== Aminoisobutyric acid ==

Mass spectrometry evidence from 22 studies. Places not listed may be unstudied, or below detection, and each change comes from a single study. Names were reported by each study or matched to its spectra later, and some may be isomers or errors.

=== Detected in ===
  blood plasma (Homo sapiens)  3 studies
  cecal contents (Mus musculus)  2 studies
  blood plasma (Mus musculus)  2 studies
  larva (Danio rerio)  1 study
  brain (Danio rerio)  1 study
  eye (Danio rerio)  1 study
  fin (Danio rerio)  1 study
  heart (Danio rerio)  1 study
  intestine (Danio rerio)  1 study
  liver (Danio rerio)  1 study
  muscle (Danio rerio)  1 study
  blood serum (Danio rerio)  1 study
  cultured cells (Eggerthella lenta)  1 study
  cultured cells (Fusobacterium nucleatum)  1 study
  urine (Homo sapiens)  1 study
  HOG cells (Homo sapiens)  1 study
  feces (Homo sapiens)  1 study
  neutrophils (Homo sapiens)  1 study
  vitreous humor (Homo sapiens)  1 study
  blood serum (Mus musculus)  1 study
  kidney (Mus musculus)  1 study
  quadriceps muscle (Mus musculus)  1 study
  extensor digitorum longus muscle (Mus musculus)  1 study
  soleus muscle (Mus musculus)  1 study
  portal vein plasma (Mus musculus)  1 study
  INS-1 832/13 cells (Rattus norvegicus)  1 study
  feces (microbial community with Homo sapiens)  1 study

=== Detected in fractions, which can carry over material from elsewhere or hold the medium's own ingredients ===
  cultured cells, culture medium (Acutalibacter muris)  1 study
  cultured cells, culture medium (Akkermansia muciniphila)  1 study
  egg, polar extract (Apis mellifera)  1 study
  cultured cells, culture medium (Bacteroides caecimuris)  1 study
  cultured cells, culture medium (Bifidobacterium animalis)  1 study
  cultured cells, culture medium (Blautia coccoides)  1 study
  cultured cells, culture medium (Clostridium innocuum)  1 study
  cultured cells, culture medium (Enterocloster clostridioformis)  1 study
  cultured cells, culture medium (Enterococcus faecalis)  1 study
  cultured cells, culture medium (Flavonifractor plautii)  1 study
  cultured cells, culture medium (Limosilactobacillus reuteri)  1 study
  cultured cells, culture medium (Muribaculum intestinale)  1 study
  cultured cells, culture medium (Turicimonas muris)  1 study
  feces, extracellular vesicles (microbial community with Homo sapiens)  1 study

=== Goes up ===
  129S6 vs C57BL/6J, in cecal contents of male 129S6 mice fed a high-fat diet vs cecal contents of male C57BL/6J mice fed a high-fat diet: 2.5-fold (n=6)
  Limosilactobacillus reuteri culture vs uninoculated medium, in culture supernatant of Lactobacillus reuteri grown anaerobically in modified BHI broth vs uninoculated modified BHI broth processed like culture supernatants: 3.9-fold (n=4)
  48 h vs 6 h of growth in CHG medium, in anaerobic liquid cultures of Fusobacterium nucleatum (cells and medium): 2.9-fold (n=3)
  48 h vs 6 h of growth in Gifu medium, in anaerobic liquid cultures of Fusobacterium nucleatum (cells and medium): 2.5-fold (n=3)
  age 6 months vs birth, in feces of infants and young children: 2-fold (n=40)
  antimicrobials vs untreated control, in intestine of adult zebrafish: 1.7-fold (n=8)
  antimicrobials vs untreated control, in liver of adult zebrafish: 2.9-fold (n=8)

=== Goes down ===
  metronidazole vs placebo, both on high-fat diet, in cecal contents of 129S1/SvImJ mice: quantified only in 129J HFD placebo (n=4)
  vancomycin vs placebo, both on high-fat diet, in cecal contents of 129S1/SvImJ mice: quantified only in 129J HFD placebo (n=4)
  metronidazole vs placebo, both on high-fat diet, in cecal contents of C57BL/6J mice: quantified only in B6 HFD placebo (n=4)